# Protein content of untreated wild-type rat PC12 cells [1-280 of 3926]

PC12 cells come from a rat adrenal pheochromocytoma and make and store catecholamines, including dopamine, which makes them a common model for dopaminergic neurons. Here they are the unmodified parental line in a study of membrane-bound catechol-O-methyltransferase (COMT), the enzyme that breaks down dopamine by methylation. The cells were lysed under native conditions and digested with trypsin alone, the reference digest in a limited-proteolysis experiment.

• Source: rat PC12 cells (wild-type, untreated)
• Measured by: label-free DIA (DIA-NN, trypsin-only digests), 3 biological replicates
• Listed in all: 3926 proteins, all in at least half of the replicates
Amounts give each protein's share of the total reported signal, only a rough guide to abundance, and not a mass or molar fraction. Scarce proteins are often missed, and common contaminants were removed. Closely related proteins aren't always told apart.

| gene name | accession | description | amount (ppm) |
| --- | --- | --- | --- |
| LOC108352348 | E9PTN6 | Glyceraldehyde-3-phosphate dehydrogenase | 33000 |
| Actb | P60711 | Actin, cytoplasmic 1 | 18000 |
| Eef1a1 | P62630 | Elongation factor 1-alpha 1 | 17000 |
| LOC134480898 | A0A0G2K7M1 | Glyceraldehyde-3-phosphate dehydrogenase | 14000 |
| Pkm | A0A8I6ABE3 | Pyruvate kinase | 13000 |
| Gapdhl6 | Q498M9 | glyceraldehyde-3-phosphate dehydrogenase (phosphorylating) | 11000 |
| Hsp90aa1 | P82995 | Heat shock protein HSP 90-alpha | 11000 |
| Hsp90ab1 | P34058 | Heat shock protein HSP 90-beta | 10000 |
| Tuba1c | Q6AYZ1 | Tubulin alpha-1C chain | 9500 |
| Tubb5 | P69897 | Tubulin beta-5 chain | 9100 |
| Calm1 | P0DP29 | Calmodulin-1 | 8500 |
| Tubb6 | A6IXU7 | Tubulin beta chain | 8500 |
| Ywhae | P62260 | 14-3-3 protein epsilon | 8400 |
| Th | P04177 | Tyrosine 3-monooxygenase | 8300 |
| Ldhb | P42123 | L-lactate dehydrogenase B chain | 8200 |
| Hspa8 | P63018 | Heat shock cognate 71 kDa protein | 8100 |
| Tuba4a | Q5XIF6 | Tubulin alpha-4A chain | 8100 |
| Pgk1 | P16617 | Phosphoglycerate kinase 1 | 7900 |
| Uchl1 | Q00981 | Ubiquitin carboxyl-terminal hydrolase isozyme L1 | 7800 |
| A0ABK0LH17 | A0ABK0LH17 | Pyruvate kinase | 7400 |
| Sod1 | P07632 | Superoxide dismutase [Cu-Zn] | 7100 |
| Ppia | A0A0G2K1P0 | Peptidyl-prolyl cis-trans isomerase | 7000 |
| Mdh1 | O88989 | Malate dehydrogenase, cytoplasmic | 6900 |
| Tpi1 | P48500 | Triosephosphate isomerase | 6800 |
| Eno1 | P04764 | Alpha-enolase | 6700 |
| Hspa1a | P0DMW0 | Heat shock 70 kDa protein 1A | 6500 |
| Arhgdia | Q5XI73 | Rho GDP-dissociation inhibitor 1 | 6400 |
| Mif | P30904 | Macrophage migration inhibitory factor | 6200 |
| Pgam1 | P25113 | Phosphoglycerate mutase 1 | 5900 |
| Aldoa | A0A8I6AKC0 | Fructose-bisphosphate aldolase | 5900 |
| Akr1b1 | P07943 | Aldo-keto reductase family 1 member B1 | 5800 |
| Ywhaz | A0A0G2JV65 | Tyrosine 3-monooxygenase/tryptophan 5-monooxygenase activation protein, zeta | 5800 |
| Prdx1 | Q63716 | Peroxiredoxin-1 | 5400 |
| Eno2 | P07323 | Gamma-enolase | 5100 |
| Tubb3 | Q4QRB4 | Tubulin beta-3 chain | 4600 |
| Snap29 | F7FPA1 | Synaptosomal-associated protein 29 | 4200 |
| Pebp1 | P31044 | Phosphatidylethanolamine-binding protein 1 | 4200 |
| Hspa2 | P14659 | Heat shock-related 70 kDa protein 2 | 3800 |
| Prdx2 | A0A0G2JSH9 | Peroxiredoxin-2 | 3700 |
| Ran | P62828 | GTP-binding nuclear protein Ran | 3600 |
| Abcf2 | A0A096MIV5 | ATP binding cassette subfamily F member 2 | 3300 |
| Eef1a2 | P62632 | Elongation factor 1-alpha 2 | 2900 |
| Dpysl3 | Q62952 | Dihydropyrimidinase-related protein 3 | 2900 |
| Sumo2 | P61959 | Small ubiquitin-related modifier 2 | 2900 |
| Cfl1 | P45592 | Cofilin-1 | 2800 |
| Hint1 | P62959 | Adenosine 5'-monophosphoramidase HINT1 | 2800 |
| Eef2 | P05197 | Elongation factor 2 | 2700 |
| Nme2 | P19804 | Nucleoside diphosphate kinase B | 2600 |
| Gapdh | P04797 | Glyceraldehyde-3-phosphate dehydrogenase | 2500 |
| Pcif1 | A0A8I5Y7T8 | mRNA (2'-O-methyladenosine-N(6)-)-methyltransferase | 2400 |
| Hmgb2 | P52925 | High mobility group protein B2 | 2400 |
| Dpysl2 | A0A8I6ANE0 | Dihydropyrimidinase-related protein 2 | 2300 |
| Stmn1 | P13668 | Stathmin | 2200 |
| Rngtt | A0A8I5ZTT0 | mRNA-capping enzyme | 2200 |
| Eef1b2 | A6IPG1 | Elongation factor 1-beta | 2100 |
| Gstm1 | P04905 | Glutathione S-transferase Mu 1 | 2100 |
| Iqgap2 | A0A8I6AM38 | IQ motif containing GTPase activating protein 2 | 2100 |
| Fkbp1a | Q62658 | Peptidyl-prolyl cis-trans isomerase FKBP1A | 2100 |
| Calr | P18418 | Calreticulin | 2000 |
| Ywhag | P61983 | 14-3-3 protein gamma | 2000 |
| Eif4a1 | A0A8I5Y8H4 | RNA helicase | 2000 |
| C3 | M0RBF1 | Complement C3 | 2000 |
| Psap | P10960 | Prosaposin | 1900 |
| Ptms | P04550 | Parathymosin | 1800 |
| Dcun1d5 | Q5PPL2 | DCN1-like protein 5 | 1800 |
| Ywhah | P68511 | 14-3-3 protein eta | 1800 |
| Ctsd | P24268 | Cathepsin D | 1800 |
| Vcp | P46462 | Transitional endoplasmic reticulum ATPase | 1800 |
| Hspa5 | P06761 | Endoplasmic reticulum chaperone BiP | 1800 |
| Msn | A0A096MK30 | Moesin | 1700 |
| Taldo1 | Q9EQS0 | Transaldolase | 1700 |
| Lgals1 | P11762 | Galectin-1 | 1700 |
| Anp32b | Q9EST6 | Acidic leucine-rich nuclear phosphoprotein 32 family member B | 1700 |
| Ddc | P14173 | Aromatic-L-amino-acid decarboxylase | 1700 |
| Park7 | O88767 | Parkinson disease protein 7 homolog | 1700 |
| Ppt1 | P45479 | Palmitoyl-protein thioesterase 1 | 1700 |
| Scg2 | P10362 | Secretogranin-2 | 1700 |
| Stip1 | O35814 | Stress-induced-phosphoprotein 1 | 1600 |
| Tkt | A0A8I6AQ92 | transketolase | 1600 |
| S100a4 | P05942 | Protein S100-A4 | 1600 |
| Hectd1 | A0A8I5ZNU0 | E3 ubiquitin-protein ligase | 1600 |
| Rpsa | P38983 | Small ribosomal subunit protein uS2 | 1600 |
| Prdx6 | O35244 | Peroxiredoxin-6 | 1600 |
| Dstn | Q7M0E3 | Destrin | 1500 |
| Got1 | P13221 | Aspartate aminotransferase, cytoplasmic | 1500 |
| Txn | P11232 | Thioredoxin | 1500 |
| Anp32a | P49911 | Acidic leucine-rich nuclear phosphoprotein 32 family member A | 1500 |
| Cand1 | P97536 | Cullin-associated NEDD8-dissociated protein 1 | 1500 |
| Pgam2 | P16290 | Phosphoglycerate mutase 2 | 1500 |
| Ahnak | A0A0G2JUA5 | AHNAK nucleoprotein | 1500 |
| Gstp1 | P04906 | Glutathione S-transferase P | 1400 |
| Ahcy | P10760 | Adenosylhomocysteinase | 1400 |
| LOC134485624 | A0ABK0LGD0 | HMG box domain-containing protein | 1400 |
| Strap | Q5XIG8 | Serine-threonine kinase receptor-associated protein | 1400 |
| Fbxo30 | Q5XI67 | F-box only protein 30 | 1400 |
| Gdi1 | P50398 | Rab GDP dissociation inhibitor alpha | 1400 |
| Aprt | P36972 | Adenine phosphoribosyltransferase | 1300 |
| Tubb4a | A6KQR9 | Tubulin beta chain | 1300 |
| Rplp1 | P19944 | Large ribosomal subunit protein P1 | 1300 |
| Cbr1 | P47727 | Carbonyl reductase [NADPH] 1 | 1300 |
| Pfn1 | P62963 | Profilin-1 | 1300 |
| Ddt | P80254 | D-dopachrome decarboxylase | 1300 |
| Eif2b4 | Q63186 | Translation initiation factor eIF2B subunit delta | 1300 |
| Pfn2 | Q9EPC6 | Profilin-2 | 1300 |
| Tagln2 | Q5XFX0 | Transgelin-2 | 1200 |
| Ywhaq | P68255 | 14-3-3 protein theta | 1200 |
| Gaa | Q6P7A9 | Lysosomal alpha-glucosidase | 1200 |
| Set | Q63945 | Protein SET | 1200 |
| Cltc | P11442 | Clathrin heavy chain 1 | 1200 |
| Pcbp1 | A0A8I6AH91 | Poly(rC) binding protein 1 | 1200 |
| Masp2 | A0ABK0M2R6 | MBL associated serine protease 2 | 1200 |
| P16391 | P16391 | RT1 class I histocompatibility antigen, AA alpha chain | 1200 |
| Hnrnpk | P61980 | Heterogeneous nuclear ribonucleoprotein K | 1200 |
| Acta1 | P68136 | Actin, alpha skeletal muscle | 1200 |
| Pycr3 | A0A8I5Y6S6 | Pyrroline-5-carboxylate reductase 3 | 1200 |
| Capza2 | Q3T1K5 | F-actin-capping protein subunit alpha-2 | 1100 |
| Tubb4b | Q6P9T8 | Tubulin beta-4B chain | 1100 |
| Rplp2 | P02401 | Large ribosomal subunit protein P2 | 1100 |
| Tpm3 | Q63610 | Tropomyosin alpha-3 chain | 1100 |
| Ctsb | Q6IN22 | Cathepsin B | 1100 |
| Galk1 | A0A8I6ARU6 | Galactokinase | 1100 |
| Tut1 | A0A8I6ADU1 | Elongation factor 1-gamma | 1100 |
| Prkdc | A0A8I5ZT26 | DNA-dependent protein kinase catalytic subunit | 1100 |
| Eif5a | Q3T1J1 | Eukaryotic translation initiation factor 5A-1 | 1100 |
| Ptma | P06302 | Prothymosin alpha | 1100 |
| A0ABK0LR25 | A0ABK0LR25 | Uncharacterized protein | 1000 |
| Gsto1 | Q9Z339 | Glutathione S-transferase omega-1 | 1000 |
| Ptges3 | P83868 | Prostaglandin E synthase 3 | 1000 |
| Myl6 | Q64119 | Myosin light polypeptide 6 | 1000 |
| Hnrnpa2b1 | A0ABK0KZ59 | Heterogeneous nuclear ribonucleoproteins A2/B1 | 1000 |
| Ube2v1 | D3ZFY8 | Ubiquitin conjugating enzyme E2 V1 | 1000 |
| Nutf2 | P61972 | Nuclear transport factor 2 | 1000 |
| Fabp5 | P55053 | Fatty acid-binding protein 5 | 1000 |
| Hspe1 | P26772 | 10 kDa heat shock protein, mitochondrial | 1000 |
| Carhsp1 | A0A8I5ZNQ8 | Calcium regulated heat stable protein 1 | 1000 |
| Dync1h1 | M0R9X8 | Cytoplasmic dynein 1 heavy chain 1 | 990 |
| Mettl27 | D4AED6 | Methyltransferase like 27 | 990 |
| Calu | G3V6S3 | Calumenin | 980 |
| H2az1 | P0C0S7 | Histone H2A.Z | 980 |
| Gpi | Q6P6V0 | Glucose-6-phosphate isomerase | 970 |
| Ppa1 | A0A8I6GJY5 | inorganic diphosphatase | 960 |
| Idh1 | P41562 | Isocitrate dehydrogenase [NADP] cytoplasmic | 960 |
| Pbdc1 | A0A8I6AQ18 | Polysaccharide biosynthesis domain containing 1 | 960 |
| Tpm4 | P09495 | Tropomyosin alpha-4 chain | 950 |
| Ube2n | Q9EQX9 | Ubiquitin-conjugating enzyme E2 N | 950 |
| Tmsb10 | P63312 | Thymosin beta-10 | 950 |
| Psma1 | P18420 | Proteasome subunit alpha type-1 | 940 |
| Lin7c | Q792I0 | Protein lin-7 homolog C | 940 |
| Eif4h | A0A0G2KAW7 | Eukaryotic translation initiation factor 4H | 920 |
| Uba52 | P62986 | Ubiquitin-ribosomal protein eL40 fusion protein | 920 |
| Hmgn5 | B4F777 | High mobility group nucleosome-binding domain-containing protein 5 | 920 |
| Snd1 | Q66X93 | Staphylococcal nuclease domain-containing protein 1 | 910 |
| Ncl | P13383 | Nucleolin | 900 |
| Psma6 | P60901 | Proteasome subunit alpha type-6 | 890 |
| Uba1 | Q5U300 | Ubiquitin-like modifier-activating enzyme 1 | 890 |
| Prdx5 | A0A0G2JSS8 | Peroxiredoxin-5 | 890 |
| Usp5 | D3ZVQ0 | Ubiquitin carboxyl-terminal hydrolase | 880 |
| Q00715 | Q00715 | Histone H2B type 1 | 880 |
| Rps3 | P62909 | Small ribosomal subunit protein uS3 | 880 |
| Txnl1 | Q920J4 | Thioredoxin-like protein 1 | 870 |
| Tomm70 | Q75Q39 | Mitochondrial import receptor subunit TOM70 | 870 |
| Ranbp1 | A0A8I5ZTU5 | RAN binding protein 1 | 860 |
| Ybx1 | P62961 | Y-box-binding protein 1 | 850 |
| Hsp90b1 | Q66HD0 | Endoplasmin | 840 |
| Rpl27a | P18445 | Large ribosomal subunit protein uL15 | 840 |
| Mapk3 | P21708 | Mitogen-activated protein kinase 3 | 840 |
| Eef1g | Q68FR6 | Elongation factor 1-gamma | 840 |
| Faf1 | Q924K2 | FAS-associated factor 1 | 830 |
| Ywhab | P35213 | 14-3-3 protein beta/alpha | 820 |
| Ppil1 | Q4KLI4 | Peptidyl-prolyl cis-trans isomerase | 820 |
| Gsn | Q68FP1 | Gelsolin | 810 |
| Tbca | Q6PEC1 | Tubulin-specific chaperone A | 810 |
| Kyat1 | Q08415 | Kynurenine--oxoglutarate transaminase 1 | 810 |
| Pklr | P12928 | Pyruvate kinase PKLR | 810 |
| Psma4 | P21670 | Proteasome subunit alpha type-4 | 810 |
| Vat1 | Q3MIE4 | Synaptic vesicle membrane protein VAT-1 homolog | 810 |
| Acyp1 | A0A0G2K899 | acylphosphatase | 810 |
| Cad | A0A8I5Y665 | Multifunctional protein CAD | 810 |
| Cuta | Q6MGD0 | Protein CutA | 810 |
| Blvrb | A0A8I5ZUN1 | Flavin reductase (NADPH) | 800 |
| Hspa4 | O88600 | Heat shock 70 kDa protein 4 | 800 |
| Copb2 | A0A8I6AA32 | Coatomer subunit beta' | 800 |
| Rac1 | Q6RUV5 | Ras-related C3 botulinum toxin substrate 1 | 800 |
| Tuba3a | Q68FR8 | Tubulin alpha-3 chain | 790 |
| Atic | O35567 | Bifunctional purine biosynthesis protein ATIC | 790 |
| Khsrp | Q99PF5 | Far upstream element-binding protein 2 | 790 |
| Arpc4 | A0A8I6ALX8 | Actin-related protein 2/3 complex subunit 4 | 790 |
| Rps12 | A0A8I6AL68 | 40S ribosomal protein S12 | 790 |
| Mdh2 | P04636 | Malate dehydrogenase, mitochondrial | 790 |
| Mtpn | P62775 | Myotrophin | 790 |
| Atp6v1b2 | P62815 | V-type proton ATPase subunit B, brain isoform | 790 |
| Hprt1 | P27605 | Hypoxanthine-guanine phosphoribosyltransferase | 770 |
| Pcbp3 | A0A8I5Y0N5 | Poly(rC) binding protein 3 | 770 |
| Rps28 | P62859 | Small ribosomal subunit protein eS28 | 770 |
| Tubb2a | A0ABK0L596 | Tubulin beta chain | 750 |
| Eif6 | Q3KRD8 | Eukaryotic translation initiation factor 6 | 730 |
| Rpl30 | P62890 | Large ribosomal subunit protein eL30 | 730 |
| Acly | G3V888 | ATP-citrate synthase | 730 |
| Rps8 | P62243 | Small ribosomal subunit protein eS8 | 720 |
| Rhoa | P61589 | Transforming protein RhoA | 720 |
| Atp6v1a | A0A1W2Q641 | V-type proton ATPase catalytic subunit A | 720 |
| Ddx39b | Q63413 | Spliceosome RNA helicase Ddx39b | 720 |
| Psma7 | A0A0G2K0W9 | Proteasome subunit alpha type | 710 |
| Psat1 | A0A0G2KAC0 | Phosphoserine aminotransferase | 710 |
| Rps13 | P62278 | Small ribosomal subunit protein uS15 | 710 |
| Nans | A0A8I6GKW3 | N-acetylneuraminate-9-phosphate synthase | 710 |
| Clic1 | Q6MG61 | Chloride intracellular channel protein 1 | 700 |
| Pdia3 | P11598 | Protein disulfide-isomerase A3 | 700 |
| Tpt1 | P63029 | Translationally-controlled tumor protein | 700 |
| Asns | P49088 | Asparagine synthetase [glutamine-hydrolyzing] | 700 |
| Cct8 | D4ACB8 | T-complex protein 1 subunit theta | 700 |
| Rab11b | O35509 | Ras-related protein Rab-11B | 690 |
| Usp7 | Q4VSI4 | Ubiquitin carboxyl-terminal hydrolase 7 | 690 |
| Pafah1b2 | O35264 | Platelet-activating factor acetylhydrolase IB subunit alpha2 | 690 |
| Ppp2cb | P62716 | Serine/threonine-protein phosphatase 2A catalytic subunit beta isoform | 690 |
| Map1b | P15205 | Microtubule-associated protein 1B | 690 |
| Pabpc1 | Q9EPH8 | Polyadenylate-binding protein 1 | 680 |
| Pygb | A0A8I6G9W3 | Alpha-1,4 glucan phosphorylase | 680 |
| Myl12b | P18666 | Myosin regulatory light chain 12B | 680 |
| Apip | D3ZUI1 | Methylthioribulose-1-phosphate dehydratase | 680 |
| Rpl7 | P05426 | Large ribosomal subunit protein uL30 | 670 |
| Hyi | F1LZJ4 | Putative hydroxypyruvate isomerase | 670 |
| Skp1 | Q6PEC4 | S-phase kinase-associated protein 1 | 670 |
| Trim28 | O08629 | Transcription intermediary factor 1-beta | 670 |
| Fasn | P12785 | Fatty acid synthase | 670 |
| Ufm1 | Q5BJP3 | Ubiquitin-fold modifier 1 | 660 |
| Naca | A0ABK0LC15 | Nascent polypeptide associated complex subunit alpha | 660 |
| Gars1 | Q5I0G4 | Glycine--tRNA ligase | 660 |
| Psma3 | P18422 | Proteasome subunit alpha type-3 | 660 |
| Pgls | P85971 | 6-phosphogluconolactonase | 660 |
| Jpt1 | Q6AXU6 | Jupiter microtubule associated homolog 1 | 650 |
| Actn1 | Q6T487 | Actinin, alpha 1 | 650 |
| Cct5 | Q68FQ0 | T-complex protein 1 subunit epsilon | 650 |
| Isyna1 | Q6AYK3 | Inositol-3-phosphate synthase 1 | 650 |
| Acot7 | A0A8I6ACH7 | Cytosolic acyl coenzyme A thioester hydrolase | 650 |
| Fbxo2 | A0A8I6A9Y7 | F-box protein 2 | 650 |
| Dynll2 | Q78P75 | Dynein light chain 2, cytoplasmic | 640 |
| Arpp19 | Q712U5 | cAMP-regulated phosphoprotein 19 | 640 |
| P4hb | P04785 | Protein disulfide-isomerase | 640 |
| Vps35 | A0A8I6AI89 | Vacuolar protein sorting-associated protein 35 | 630 |
| Pgd | P85968 | 6-phosphogluconate dehydrogenase, decarboxylating | 620 |
| Glo1 | Q6P7Q4 | Lactoylglutathione lyase | 620 |
| Akr1a1 | P51635 | Aldo-keto reductase family 1 member A1 | 620 |
| Rack1 | P63245 | Small ribosomal subunit protein RACK1 | 620 |
| Cse1l | A0ABK0L107 | Exportin-2 | 620 |
| Rps18 | P62271 | Small ribosomal subunit protein uS13 | 610 |
| Anxa5 | P14668 | Annexin A5 | 610 |
| Anp32e | Q5XIE0 | Acidic leucine-rich nuclear phosphoprotein 32 family member E | 610 |
| Ube2l3 | D3Z8W5 | E2 ubiquitin-conjugating enzyme | 610 |
| Gapdh-ps1 | A0A8I6AAX6 | Glyceraldehyde-3-phosphate dehydrogenase, pseudogene 1 | 610 |
| Chgb | O35314 | Secretogranin-1 | 610 |
| Dnm1l | A0ABK0LZ40 | Dynamin-1-like protein | 610 |
| Rad23b | Q4KMA2 | UV excision repair protein RAD23 homolog B | 600 |
| Rpl12 | P23358 | Large ribosomal subunit protein uL11 | 600 |
| Rps6 | P62755 | Small ribosomal subunit protein eS6 | 600 |
| Ap1b1 | G3V9N8 | AP complex subunit beta | 600 |
| Rps9 | P29314 | Small ribosomal subunit protein uS4 | 600 |
| Sri | A0A8I5ZTT7 | Sorcin | 600 |
| Trip11 | D4ABD7 | Thyroid hormone receptor interactor 11 | 600 |
| Rpl6 | P21533 | Large ribosomal subunit protein eL6 | 590 |
| Rcc2 | F1LVV4 | Protein RCC2 | 590 |
| Crip1 | P63255 | Cysteine-rich protein 1 | 590 |
| Ak1 | P39069 | Adenylate kinase isoenzyme 1 | 590 |
| Ptgr1 | P97584 | Prostaglandin reductase 1 | 590 |
| Wars1 | Q6P7B0 | Tryptophan--tRNA ligase, cytoplasmic | 580 |
| Usp14 | F7EK08 | Ubiquitin carboxyl-terminal hydrolase | 580 |
| Hmgb1l5 | D3ZC69 | High mobility group box 1 like 5 | 580 |
| Cbr3 | B2GV72 | Carbonyl reductase [NADPH] 3 | 580 |
| Cttn | D3ZGE6 | Src substrate cortactin | 580 |
| Rps25 | P62853 | Small ribosomal subunit protein eS25 | 570 |
| Ppp2r1a | Q5XI34 | Protein phosphatase 2 scaffold subunit A alpha | 570 |
| Rpl27 | P61354 | Large ribosomal subunit protein eL27 | 570 |
| Nap1l1 | A0A8I6A6I2 | Nucleosome assembly protein 1-like 1 | 570 |
| Spr | P18297 | Sepiapterin reductase | 570 |
| Ttll12 | D4A1Q9 | Tubulin tyrosine ligase like 12 | 570 |
| Fubp1 | Q32PX7 | Far upstream element-binding protein 1 | 570 |
| Ddx1 | Q641Y8 | ATP-dependent RNA helicase DDX1 | 570 |
| Ddx6 | D3ZD73 | Probable ATP-dependent RNA helicase DDX6 | 570 |
| Mapk9 | P49186 | Mitogen-activated protein kinase 9 | 560 |
| Adi1 | Q562C9 | Acireductone dioxygenase | 560 |

Tyrosine hydroxylase, the rate-limiting enzyme of catecholamine synthesis, ranks among the most abundant proteins, alongside the neuronal markers Uchl1, gamma-enolase (Eno2) and beta-III tubulin, as expected for a catecholaminergic line. Most of the top entries are glycolytic enzymes, chaperones, tubulins and translation factors. Several glyceraldehyde-3-phosphate dehydrogenase entries and the testis isoform Pgk2 probably reflect peptides shared with paralogues or gene copies rather than separate proteins.